Title: Pseudomonas aeruginosa Prepilin leader peptidase/N-methyltransferase (pilD)

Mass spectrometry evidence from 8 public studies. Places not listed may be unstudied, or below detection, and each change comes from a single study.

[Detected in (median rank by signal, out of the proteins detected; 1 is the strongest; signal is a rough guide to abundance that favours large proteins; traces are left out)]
- cultured cells (Pseudomonas aeruginosa with Pseudomonas phage WCHPA-P1)  rank 1400 of 3400 (1 study)
- cultured cells  rank 1500 of 3900 (5 studies, 1200 to 2800)
- cultured cells (Pseudomonas aeruginosa with Pseudomonas phage phiKZ)  rank 1700 of 2700 (1 study)

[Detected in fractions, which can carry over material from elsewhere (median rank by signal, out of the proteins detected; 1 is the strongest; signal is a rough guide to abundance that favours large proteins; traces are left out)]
- cultured cells, membranes  rank 1000 of 3600 (1 study)